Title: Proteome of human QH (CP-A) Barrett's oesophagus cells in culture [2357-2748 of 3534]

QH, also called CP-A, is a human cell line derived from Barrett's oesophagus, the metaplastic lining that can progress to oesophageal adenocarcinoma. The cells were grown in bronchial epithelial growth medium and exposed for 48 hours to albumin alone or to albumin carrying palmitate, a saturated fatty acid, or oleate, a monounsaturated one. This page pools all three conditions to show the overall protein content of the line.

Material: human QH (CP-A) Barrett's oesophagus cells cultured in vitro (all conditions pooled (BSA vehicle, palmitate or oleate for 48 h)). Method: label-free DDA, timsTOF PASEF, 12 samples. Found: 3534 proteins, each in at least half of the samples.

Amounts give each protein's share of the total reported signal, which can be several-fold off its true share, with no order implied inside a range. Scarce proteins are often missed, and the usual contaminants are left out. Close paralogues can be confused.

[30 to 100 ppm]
AAK1 (AP2-associated protein kinase 1) [Q2M2I8]; AASDHPPT (L-aminoadipate-semialdehyde dehydrogenase-phosphopantetheinyl transferase) [Q9NRN7]; ABCC1 (Multidrug resistance-associated protein 1) [P33527]; ABHD10 (Palmitoyl-protein thioesterase ABHD10, mitochondrial) [Q9NUJ1]; ACBD5 (Acyl-CoA-binding domain-containing protein 5) [Q5T8D3]; ACSL5 (Long-chain-fatty-acid--CoA ligase 5) [Q9ULC5]; ACY1 (Aminoacylase-1) [Q03154]; ADIRF (Adipogenesis regulatory factor) [Q15847]; ADSS1 (Adenylosuccinate synthetase isozyme 1) [Q8N142]; AGFG1 (Arf-GAP domain and FG repeat-containing protein 1) [P52594]; AIG1 (Androgen-induced gene 1 protein) [Q9NVV5]; AKR7A2 (Aflatoxin B1 aldehyde reductase member 2) [O43488]; AKT3 (RAC-gamma serine/threonine-protein kinase) [Q9Y243]; ALAD (Delta-aminolevulinic acid dehydratase) [P13716]; ALDH3A2 (Aldehyde dehydrogenase family 3 member A2) [P51648].
ALG1 (Chitobiosyldiphosphodolichol beta-mannosyltransferase) [Q9BT22]; ALKBH5 (RNA demethylase ALKBH5) [Q6P6C2]; ANAPC4 (Anaphase-promoting complex subunit 4) [Q9UJX5]; ANAPC7 (Anaphase-promoting complex subunit 7) [Q9UJX3]; ANKRD13A (Ankyrin repeat domain-containing protein 13A) [Q8IZ07]; AP1B1 (AP-1 complex subunit beta-1) [Q10567]; AP3M1 (AP-3 complex subunit mu-1) [Q9Y2T2]; ASNS (Asparagine synthetase [glutamine-hydrolyzing]) [P08243]; ATG4B (Cysteine protease ATG4B) [Q9Y4P1]; ATP2C1 (Calcium-transporting ATPase type 2C member 1) [P98194]; ATP6AP1 (V-type proton ATPase subunit S1) [Q15904]; ATP6V0A1 (V-type proton ATPase 116 kDa subunit a 1) [Q93050]; ATRX (Transcriptional regulator ATRX) [P46100]; BOP1 (Ribosome biogenesis protein BOP1) [Q14137]; BRIP1 (Fanconi anemia group J protein) [Q9BX63].
C3 (Complement C3) [P01024]; C5orf22 (UPF0489 protein C5orf22) [Q49AR2]; CA13 (Carbonic anhydrase 13) [Q8N1Q1]; CBFB (Core-binding factor subunit beta) [Q13951]; CCDC51 (Mitochondrial potassium channel) [Q96ER9]; CCM2 (Cerebral cavernous malformations 2 protein) [Q9BSQ5]; CCNK (Cyclin-K) [O75909]; CD151 (CD151 antigen) [P48509]; CD74 (HLA class II histocompatibility antigen gamma chain) [P04233]; CD99L2 (CD99 antigen-like protein 2) [Q8TCZ2]; CDC40 (Pre-mRNA-processing factor 17) [O60508]; CGN (Cingulin) [Q9P2M7]; CHD2 (Chromodomain-helicase-DNA-binding protein 2) [O14647]; CHPF (Chondroitin sulfate synthase 2) [Q8IZ52]; CLIP1 (CAP-Gly domain-containing linker protein 1) [P30622].
CLPB (Mitochondrial disaggregase) [Q9H078]; CLPTM1L (Lipid scramblase CLPTM1L) [Q96KA5]; CLPX (ATP-dependent clpX-like chaperone, mitochondrial) [O76031]; CLTB (Clathrin light chain B) [P09497]; CMTR1 (Cap-specific mRNA (nucleoside-2'-O-)-methyltransferase 1) [Q8N1G2]; CNOT9 (CCR4-NOT transcription complex subunit 9) [Q92600]; COG2 (Conserved oligomeric Golgi complex subunit 2) [Q14746]; COG5 (Conserved oligomeric Golgi complex subunit 5) [Q9UP83]; COL6A1 (Collagen alpha-1(VI) chain) [P12109]; COQ8A (Atypical kinase COQ8A, mitochondrial) [Q8NI60]; CPPED1 (Serine/threonine-protein phosphatase CPPED1) [Q9BRF8]; CPSF1 (Cleavage and polyadenylation specificity factor subunit 1) [Q10570]; CPSF3 (Cleavage and polyadenylation specificity factor subunit 3) [Q9UKF6]; CRABP2 (Cellular retinoic acid-binding protein 2) [P29373]; CRLF3 (Cytokine receptor-like factor 3) [Q8IUI8].
CSTF3 (Cleavage stimulation factor subunit 3) [Q12996]; CTNNBL1 (Beta-catenin-like protein 1) [Q8WYA6]; DAGLB (Diacylglycerol lipase-beta) [Q8NCG7]; DBR1 (Lariat debranching enzyme) [Q9UK59]; DCP1A (mRNA-decapping enzyme 1A) [Q9NPI6]; DCUN1D5 (DCN1-like protein 5) [Q9BTE7]; DDX23 (Probable ATP-dependent RNA helicase DDX23) [Q9BUQ8]; DDX27 (Probable ATP-dependent RNA helicase DDX27) [Q96GQ7]; DDX52 (Probable ATP-dependent RNA helicase DDX52) [Q9Y2R4]; DHX36 (ATP-dependent DNA/RNA helicase DHX36) [Q9H2U1]; DHX38 (Pre-mRNA-splicing factor ATP-dependent RNA helicase PRP16) [Q92620]; DIS3 (Exosome complex exonuclease RRP44) [Q9Y2L1]; DLG1 (Disks large homolog 1) [Q12959]; DNAJC10 (DnaJ homolog subfamily C member 10) [Q8IXB1]; DOCK5 (Dedicator of cytokinesis protein 5) [Q9H7D0].
DPM1 (Dolichol-phosphate mannosyltransferase subunit 1) [O60762]; DYNC1LI1 (Cytoplasmic dynein 1 light intermediate chain 1) [Q9Y6G9]; ECE1 (Endothelin-converting enzyme 1) [P42892]; EFL1 (Elongation factor-like GTPase 1) [Q7Z2Z2]; EHBP1 (EH domain-binding protein 1) [Q8NDI1]; EIF2AK4 (eIF-2-alpha kinase GCN2) [Q9P2K8]; EIF2B5 (Translation initiation factor eIF2B subunit epsilon) [Q13144]; EIF3K (Eukaryotic translation initiation factor 3 subunit K) [Q9UBQ5]; EIPR1 (EARP and GARP complex-interacting protein 1) [Q53HC9]; ELMOD2 (ELMO domain-containing protein 2) [Q8IZ81]; ELP1 (Elongator complex protein 1) [O95163]; ELP2 (Elongator complex protein 2) [Q6IA86]; EML3 (Echinoderm microtubule-associated protein-like 3) [Q32P44]; EML4 (Echinoderm microtubule-associated protein-like 4) [Q9HC35]; EPHA2 (Ephrin type-A receptor 2) [P29317].
EPS8 (Epidermal growth factor receptor kinase substrate 8) [Q12929]; EPS8L1 (Epidermal growth factor receptor kinase substrate 8-like protein 1) [Q8TE68]; ERBIN (Erbin) [Q96RT1]; ERCC3 (General transcription and DNA repair factor IIH helicase/translocase subunit XPB) [P19447]; ETHE1 (Persulfide dioxygenase ETHE1, mitochondrial) [O95571]; EXOC2 (Exocyst complex component 2) [Q96KP1]; EXOC7 (Exocyst complex component 7) [Q9UPT5]; EXOC8 (Exocyst complex component 8) [Q8IYI6]; EXOSC10 (Exosome complex component 10) [Q01780]; EXOSC2 (Exosome complex component RRP4) [Q13868]; FAHD2A/FAHD2B (Oxaloacetate tautomerase FAHD2A, mitochondrial) [Q96GK7]; FAM83H (Protein FAM83H) [Q6ZRV2]; FAM98B (Protein FAM98B) [Q52LJ0]; FASTKD5 (FAST kinase domain-containing protein 5, mitochondrial) [Q7L8L6]; FBXL18 (F-box/LRR-repeat protein 18) [Q96ME1].
FLII (Protein flightless-1 homolog) [Q13045]; FRYL (Protein furry homolog-like) [O94915]; FUT8 (Alpha-(1,6)-fucosyltransferase) [Q9BYC5]; G6PC3 (Glucose-6-phosphatase 3) [Q9BUM1]; GABPA (GA-binding protein alpha chain) [Q06546]; GALNT1 (Polypeptide N-acetylgalactosaminyltransferase 1) [Q10472]; GALNT7 (N-acetylgalactosaminyltransferase 7) [Q86SF2]; GAPVD1 (GTPase-activating protein and VPS9 domain-containing protein 1) [Q14C86]; GCDH (Glutaryl-CoA dehydrogenase, mitochondrial) [Q92947]; GNL3 (Guanine nucleotide-binding protein-like 3) [Q9BVP2]; GOLGA2 (Golgin subfamily A member 2) [Q08379]; GOLGA3 (Golgin subfamily A member 3) [Q08378]; GOLGA4 (Golgin subfamily A member 4) [Q13439]; GTF2F1 (General transcription factor IIF subunit 1) [P35269]; GTPBP1 (GTP-binding protein 1) [O00178].
H1-1 (Histone H1.1) [Q02539]; H3-3A (Histone H3.3) [P84243]; HACD2 (Very-long-chain (3R)-3-hydroxyacyl-CoA dehydratase 2) [Q6Y1H2]; HAGH (Hydroxyacylglutathione hydrolase, mitochondrial) [Q16775]; HDAC6 (Protein deacetylase HDAC6) [Q9UBN7]; HEATR1 (HEAT repeat-containing protein 1) [Q9H583]; HEATR5B (HEAT repeat-containing protein 5B) [Q9P2D3]; HECTD1 (E3 ubiquitin-protein ligase HECTD1) [Q9ULT8]; HIP1 (Huntingtin-interacting protein 1) [O00291]; HTATSF1 (17S U2 SnRNP complex component HTATSF1) [O43719]; IPO4 (Importin-4) [Q8TEX9]; JAGN1 (Protein jagunal homolog 1) [Q8N5M9]; JUNB (Transcription factor JunB) [P17275]; KANK1/KANK2 (KN motif and ankyrin repeat domain-containing protein 1) [Q14678]; KIF3B (Kinesin-like protein KIF3B) [O15066].
LAMP1 (Lysosome-associated membrane glycoprotein 1) [P11279]; LEMD3 (Inner nuclear membrane protein Man1) [Q9Y2U8]; LIMA1 (LIM domain and actin-binding protein 1) [Q9UHB6]; LMCD1 (LIM and cysteine-rich domains protein 1) [Q9NZU5]; MAD1L1 (Mitotic spindle assembly checkpoint protein MAD1) [Q9Y6D9]; MAP2K4 (Dual specificity mitogen-activated protein kinase kinase 4) [P45985]; MAPRE2 (Microtubule-associated protein RP/EB family member 2) [Q15555]; MAPRE3 (Microtubule-associated protein RP/EB family member 3) [Q9UPY8]; MCM5 (DNA replication licensing factor MCM5) [P33992]; MCMBP (Mini-chromosome maintenance complex-binding protein) [Q9BTE3]; MED15 (Mediator of RNA polymerase II transcription subunit 15) [Q96RN5]; MED4 (Mediator of RNA polymerase II transcription subunit 4) [Q9NPJ6]; METTL15 (12S rRNA N(4)-cytidine methyltransferase METTL15) [A6NJ78]; METTL5 (rRNA N(6)-adenosine-methyltransferase METTL5) [Q9NRN9]; MIA2 (Melanoma inhibitory activity protein 2) [Q96PC5].
MIOS (GATOR2 complex protein MIOS) [Q9NXC5]; MOCOS (Molybdenum cofactor sulfurase) [Q96EN8]; MPHOSPH6 (M-phase phosphoprotein 6) [Q99547]; MRC2 (C-type mannose receptor 2) [Q9UBG0]; MRPL20 (Large ribosomal subunit protein bL20m) [Q9BYC9]; MRPL52 (Large ribosomal subunit protein mL52) [Q86TS9]; MRPS16 (Small ribosomal subunit protein bS16m) [Q9Y3D3]; MRPS23 (Small ribosomal subunit protein mS23) [Q9Y3D9]; MSMO1 (Methylsterol monooxygenase 1) [Q15800]; MST1R (Macrophage-stimulating protein receptor) [Q04912]; MXRA7 (Matrix-remodeling-associated protein 7) [P84157]; NAA50 (N-alpha-acetyltransferase 50) [Q9GZZ1]; NAGK (N-acetyl-D-glucosamine kinase) [Q9UJ70]; NAPG (Gamma-soluble NSF attachment protein) [Q99747]; NARS2 (Asparaginyl-tRNA synthetase) [Q96I59].
NCDN (Neurochondrin) [Q9UBB6]; NCOA5 (Nuclear receptor coactivator 5) [Q9HCD5]; NDUFAF2 (NADH dehydrogenase [ubiquinone] 1 alpha subcomplex assembly factor 2) [Q8N183]; NDUFV3 (NADH dehydrogenase [ubiquinone] flavoprotein 3, mitochondrial) [P56181]; NF1 (Neurofibromin) [P21359]; NFKB2 (Nuclear factor NF-kappa-B p100 subunit) [Q00653]; NHS (Actin remodeling regulator NHS) [Q6T4R5]; NIPBL (Nipped-B-like protein) [Q6KC79]; NISCH (Nischarin) [Q9Y2I1]; NIT2 (Omega-amidase NIT2) [Q9NQR4]; NMT2 (Glycylpeptide N-tetradecanoyltransferase 2) [O60551]; NOL10 (Nucleolar protein 10) [Q9BSC4]; NOP14 (Nucleolar protein 14) [P78316]; NRBP1 (Nuclear receptor-binding protein) [Q9UHY1]; NRDC (Nardilysin) [O43847].
NUBP1 (Cytosolic Fe-S cluster assembly factor NUBP1) [P53384]; NUP107 (Nuclear pore complex protein Nup107) [P57740]; NUP160 (Nuclear pore complex protein Nup160) [Q12769]; NUP54 (Nucleoporin p54) [Q7Z3B4]; NUP85 (Nuclear pore complex protein Nup85) [Q9BW27]; NXF1 (Nuclear RNA export factor 1) [Q9UBU9]; ODR4 (Protein odr-4 homolog) [Q5SWX8]; ORC2 (Origin recognition complex subunit 2) [Q13416]; ORC3 (Origin recognition complex subunit 3) [Q9UBD5]; OSBPL11 (Oxysterol-binding protein-related protein 11) [Q9BXB4]; OTUD4 (OTU domain-containing protein 4) [Q01804]; PACSIN3 (Protein kinase C and casein kinase substrate in neurons protein 3) [Q9UKS6]; PAM (Peptidyl-glycine alpha-amidating monooxygenase) [P19021]; PAPOLA/PAPOLB (Poly(A) polymerase alpha) [P51003]; PBRM1 (Protein polybromo-1) [Q86U86].
PDS5B (Sister chromatid cohesion protein PDS5 homolog B) [Q9NTI5]; PES1 (Pescadillo homolog) [O00541]; PGLS (6-phosphogluconolactonase) [O95336]; PHAX (Phosphorylated adapter RNA export protein) [Q9H814]; PIGK (GPI-anchor transamidase) [Q92643]; PIGS (GPI-anchor transamidase component PIGS) [Q96S52]; PIK3C2A (Phosphatidylinositol 4-phosphate 3-kinase C2 domain-containing subunit alpha) [O00443]; PIK3C3 (Phosphatidylinositol 3-kinase catalytic subunit type 3) [Q8NEB9]; PIK3R4 (Phosphoinositide 3-kinase regulatory subunit 4) [Q99570]; PITHD1 (PITH domain-containing protein 1) [Q9GZP4]; PLCD3 (1-phosphatidylinositol 4,5-bisphosphate phosphodiesterase delta-3) [Q8N3E9]; PLPBP (Pyridoxal phosphate homeostasis protein) [O94903]; PNO1 (RNA-binding protein PNO1) [Q9NRX1]; POLDIP3 (Polymerase delta-interacting protein 3) [Q9BY77]; POLR1C (DNA-directed RNA polymerases I and III subunit RPAC1) [O15160].
POLR2A (DNA-directed RNA polymerase II subunit RPB1) [P24928]; POLRMT (DNA-directed RNA polymerase, mitochondrial) [O00411]; PPIE (Peptidyl-prolyl cis-trans isomerase E) [Q9UNP9]; PPIL4 (Peptidyl-prolyl cis-trans isomerase-like 4) [Q8WUA2]; PPM1F (Protein phosphatase 1F) [P49593]; PPP1R10 (Serine/threonine-protein phosphatase 1 regulatory subunit 10) [Q96QC0]; PPP2R5C/PPP2R5E (Serine/threonine-protein phosphatase 2A 56 kDa regulatory subunit gamma isoform) [Q13362]; PRKCA/PRKCB (Protein kinase C alpha type) [P17252]; PRMT3 (Protein arginine N-methyltransferase 3) [O60678]; PRP4K (Serine/threonine-protein kinase PRP4 homolog) [Q13523]; PRPF31 (U4/U6 small nuclear ribonucleoprotein Prp31) [Q8WWY3]; PRPF38A (Pre-mRNA-splicing factor 38A) [Q8NAV1]; PRPF4 (U4/U6 small nuclear ribonucleoprotein Prp4) [O43172]; PSMB6 (Proteasome subunit beta type-6) [P28072]; PTDSS1 (Phosphatidylserine synthase 1) [P48651].
PTPN2 (Tyrosine-protein phosphatase non-receptor type 2) [P17706]; PTPRF (Receptor-type tyrosine-protein phosphatase F) [P10586]; PUM1 (Pumilio homolog 1) [Q14671]; PUS1 (Pseudouridylate synthase 1 homolog) [Q9Y606]; RAB1A (Ras-related protein Rab-1A) [P62820]; RAB6A (Ras-related protein Rab-6A) [P20340]; RAP2B (Ras-related protein Rap-2b) [P61225]; RBBP6 (E3 ubiquitin-protein ligase RBBP6) [Q7Z6E9]; RBM28 (RNA-binding protein 28) [Q9NW13]; RDH13 (Retinol dehydrogenase 13) [Q8NBN7]; RFC1 (Replication factor C subunit 1) [P35251]; RFC5 (Replication factor C subunit 5) [P40937]; RNF113A (E3 ubiquitin-protein ligase RNF113A) [O15541]; RNF114 (E3 ubiquitin-protein ligase RNF114) [Q9Y508]; RNF20 (E3 ubiquitin-protein ligase BRE1A) [Q5VTR2].
RNF25 (E3 ubiquitin-protein ligase RNF25) [Q96BH1]; RNF7 (RING-box protein 2) [Q9UBF6]; RPA3 (Replication protein A 14 kDa subunit) [P35244]; RPS6KB1 (Ribosomal protein S6 kinase beta-1) [P23443]; RRP1B (Ribosomal RNA processing protein 1 homolog B) [Q14684]; RRS1 (Ribosome biogenesis regulatory protein homolog) [Q15050]; RTF2 (Replication termination factor 2) [Q9BY42]; SAMHD1 (Deoxynucleoside triphosphate triphosphohydrolase SAMHD1) [Q9Y3Z3]; SARG (Specifically androgen-regulated gene protein) [Q9BW04]; SCAF8 (SR-related and CTD-associated factor 8) [Q9UPN6]; SCO1 (Protein SCO1 homolog, mitochondrial) [O75880]; SCYL2 (SCY1-like protein 2) [Q6P3W7]; SDAD1 (Protein SDA1 homolog) [Q9NVU7]; SDF2L1 (Stromal cell-derived factor 2-like protein 1) [Q9HCN8]; SEC24C (Protein transport protein Sec24C) [P53992].
SETD3 (Actin-histidine N-methyltransferase) [Q86TU7]; SF3B6 (Splicing factor 3B subunit 6) [Q9Y3B4]; SHMT1 (Serine hydroxymethyltransferase, cytosolic) [P34896]; SIL1 (Nucleotide exchange factor SIL1) [Q9H173]; SKIC3 (Superkiller complex protein 3) [Q6PGP7]; SLC1A5 (Neutral amino acid transporter B(0)) [Q15758]; SMARCA1 (SWI/SNF-related matrix-associated actin-dependent regulator of chromatin subfamily A member 1) [P28370]; SMARCB1 (SWI/SNF-related matrix-associated actin-dependent regulator of chromatin subfamily B member 1) [Q12824]; SMC4 (Structural maintenance of chromosomes protein 4) [Q9NTJ3]; SMCHD1 (Structural maintenance of chromosomes flexible hinge domain-containing protein 1) [A6NHR9]; SNRPE (Small nuclear ribonucleoprotein E) [P62304]; SNX5 (Sorting nexin-5) [Q9Y5X3]; SNX9 (Sorting nexin-9) [Q9Y5X1]; SPECC1 (Cytospin-B) [Q5M775]; SPRYD7 (SPRY domain-containing protein 7) [Q5W111].
SRSF4 (Serine/arginine-rich splicing factor 4) [Q08170]; STK39 (STE20/SPS1-related proline-alanine-rich protein kinase) [Q9UEW8]; STRN3 (Striatin-3) [Q13033]; STX5 (Syntaxin-5) [Q13190]; STXBP3 (Syntaxin-binding protein 3) [O00186]; SUPT5H (Transcription elongation factor SPT5) [O00267]; TAF10 (Transcription initiation factor TFIID subunit 10) [Q12962]; TANC1 (Protein TANC1) [Q9C0D5]; TAP1 (Antigen peptide transporter 1) [Q03518]; TAX1BP3 (Tax1-binding protein 3) [O14907]; TBC1D15 (TBC1 domain family member 15) [Q8TC07]; TBC1D5 (TBC1 domain family member 5) [Q92609]; TFIP11 (Tuftelin-interacting protein 11) [Q9UBB9]; THADA (tRNA (32-2'-O)-methyltransferase regulator THADA) [Q6YHU6]; THBD (Thrombomodulin) [P07204].
THYN1 (Thymocyte nuclear protein 1) [Q9P016]; TIGAR (Fructose-2,6-bisphosphatase TIGAR) [Q9NQ88]; TJP1 (Tight junction protein 1) [Q07157]; TM9SF1 (Transmembrane 9 superfamily member 1) [O15321]; TMCO1 (Calcium load-activated calcium channel) [Q9UM00]; TMED5 (Transmembrane emp24 domain-containing protein 5) [Q9Y3A6]; TMED9 (Transmembrane emp24 domain-containing protein 9) [Q9BVK6]; TMEM214 (Transmembrane protein 214) [Q6NUQ4]; TOMM40 (Mitochondrial import receptor subunit TOM40 homolog) [O96008]; TOR1B (Torsin-1B) [O14657]; TPD52L1 (Tumor protein D53) [Q16890]; TPST1 (Protein-tyrosine sulfotransferase 1) [O60507]; TRIM16/TRIM16L (Tripartite motif-containing protein 16) [O95361]; TRIM56 (E3 ubiquitin-protein ligase TRIM56) [Q9BRZ2]; TRIOBP (TRIO and F-actin-binding protein) [Q9H2D6].
TRIP11 (Thyroid receptor-interacting protein 11) [Q15643]; TRIP4 (Activating signal cointegrator 1) [Q15650]; TSNAX (Translin-associated protein X) [Q99598]; TTC9C (Tetratricopeptide repeat protein 9C) [Q8N5M4]; TUBA1C (Tubulin alpha-1C chain) [Q9BQE3]; TUBGCP2 (Gamma-tubulin complex component 2) [Q9BSJ2]; TYMP (Thymidine phosphorylase) [P19971]; UBL7 (Ubiquitin-like protein 7) [Q96S82]; UBR1 (E3 ubiquitin-protein ligase UBR1) [Q8IWV7]; UBXN1 (UBX domain-containing protein 1) [Q04323]; UMPS (Uridine 5'-monophosphate synthase) [P11172]; UNC93B1 (Protein unc-93 homolog B1) [Q9H1C4]; UTRN (Utrophin) [P46939]; VBP1 (Prefoldin subunit 3) [P61758]; VPS13C (Intermembrane lipid transfer protein VPS13C) [Q709C8].
VPS18 (Vacuolar protein sorting-associated protein 18 homolog) [Q9P253]; VPS26C (Vacuolar protein sorting-associated protein 26C) [O14972]; VPS28 (Vacuolar protein sorting-associated protein 28 homolog) [Q9UK41]; VPS36 (Vacuolar protein-sorting-associated protein 36) [Q86VN1]; VPS37B (Vacuolar protein sorting-associated protein 37B) [Q9H9H4]; VPS4A (Vacuolar protein sorting-associated protein 4A) [Q9UN37]; WDR3 (WD repeat-containing protein 3) [Q9UNX4]; WDR33 (pre-mRNA 3' end processing protein WDR33) [Q9C0J8]; WDR43 (WD repeat-containing protein 43) [Q15061]; WDR6 (tRNA (34-2'-O)-methyltransferase regulator WDR6) [Q9NNW5]; WDR70 (WD repeat-containing protein 70) [Q9NW82]; WDR77 (Methylosome protein WDR77) [Q9BQA1]; YTHDC1 (YTH domain-containing protein 1) [Q96MU7]; ZFPL1 (Zinc finger protein-like 1) [O95159]; ZFYVE16 (Zinc finger FYVE domain-containing protein 16) [Q7Z3T8].
ZNF148 (Zinc finger protein 148) [Q9UQR1]; ZNF622 (Cytoplasmic 60S subunit biogenesis factor ZNF622) [Q969S3]; ZNF638 (Zinc finger protein 638) [Q14966].

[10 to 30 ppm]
AFG2A (ATPase family gene 2 protein homolog A) [Q8NB90]; AHCTF1 (Protein ELYS) [Q8WYP5]; ALG5 (Dolichyl-phosphate beta-glucosyltransferase) [Q9Y673]; ANKRD28 (Serine/threonine-protein phosphatase 6 regulatory ankyrin repeat subunit A) [O15084]; BCR (Breakpoint cluster region protein) [P11274]; BLMH (Bleomycin hydrolase) [Q13867]; BMS1 (Ribosome biogenesis protein BMS1 homolog) [Q14692]; BZW2 (eIF5-mimic protein 1) [Q9Y6E2]; CAMK2D (Calcium/calmodulin-dependent protein kinase type II subunit delta) [Q13557]; CCNH (Cyclin-H) [P51946]; CDIPT (CDP-diacylglycerol--inositol 3-phosphatidyltransferase) [O14735]; COA7 (Cytochrome c oxidase assembly factor 7) [Q96BR5]; COPZ2 (Coatomer subunit zeta-2) [Q9P299].
CPSF2 (Cleavage and polyadenylation specificity factor subunit 2) [Q9P2I0]; CWC22 (Pre-mRNA-splicing factor CWC22 homolog) [Q9HCG8]; DNAJB12 (DnaJ homolog subfamily B member 12) [Q9NXW2]; DTX3L (E3 ubiquitin-protein ligase DTX3L) [Q8TDB6]; FARSB (Phenylalanine--tRNA ligase beta subunit) [Q9NSD9]; GAN (Gigaxonin) [Q9H2C0]; GGT7 (Glutathione hydrolase 7) [Q9UJ14]; GIT2 (ARF GTPase-activating protein GIT2) [Q14161]; GRB2 (Growth factor receptor-bound protein 2) [P62993]; HARS2 (Histidine--tRNA ligase, mitochondrial) [P49590]; HAT1 (Histone acetyltransferase type B catalytic subunit) [O14929]; HNMT (Histamine N-methyltransferase) [P50135]; LARP7 (La-related protein 7) [Q4G0J3].
LCMT1 (Leucine carboxyl methyltransferase 1) [Q9UIC8]; LIG3 (DNA ligase 3) [P49916]; MAP1S (Microtubule-associated protein 1S) [Q66K74]; MDN1 (Midasin) [Q9NU22]; MRPS24 (Small ribosomal subunit protein uS3m) [Q96EL2]; MYO1D (Unconventional myosin-Id) [O94832]; NBN (Nibrin) [O60934]; NCKIPSD (NCK-interacting protein with SH3 domain) [Q9NZQ3]; NOL6 (Nucleolar protein 6) [Q9H6R4]; NUDCD3 (NudC domain-containing protein 3) [Q8IVD9]; PEX1 (Peroxisomal ATPase PEX1) [O43933]; PHF5A (PHD finger-like domain-containing protein 5A) [Q7RTV0]; PTPN6 (Tyrosine-protein phosphatase non-receptor type 6) [P29350].
QDPR (Dihydropteridine reductase) [P09417]; QKI (KH domain-containing RNA-binding protein QKI) [Q96PU8]; QRICH1 (Transcriptional regulator QRICH1) [Q2TAL8]; RBM47 (RNA-binding protein 47) [A0AV96]; RFC3 (Replication factor C subunit 3) [P40938]; RPRD1A (Regulation of nuclear pre-mRNA domain-containing protein 1A) [Q96P16]; RRP9 (U3 small nucleolar RNA-interacting protein 2) [O43818]; RSF1 (Remodeling and spacing factor 1) [Q96T23]; SCAF1 (Splicing factor, arginine/serine-rich 19) [Q9H7N4]; SPECC1L (Cytospin-A) [Q69YQ0]; STAM (Signal transducing adapter molecule 1) [Q92783]; TBCE (Tubulin-specific chaperone E) [Q15813]; TFB1M (Dimethyladenosine transferase 1, mitochondrial) [Q8WVM0].
THOC7 (THO complex subunit 7) [Q6I9Y2]; TLR2 (Toll-like receptor 2) [O60603]; TMTC3 (Protein O-mannosyl-transferase TMTC3) [Q6ZXV5]; TSR1 (Pre-rRNA-processing protein TSR1 homolog) [Q2NL82]; UBXN4 (UBX domain-containing protein 4) [Q92575]; UTP6 (U3 small nucleolar RNA-associated protein 6 homolog) [Q9NYH9]; XPO4 (Exportin-4) [Q9C0E2].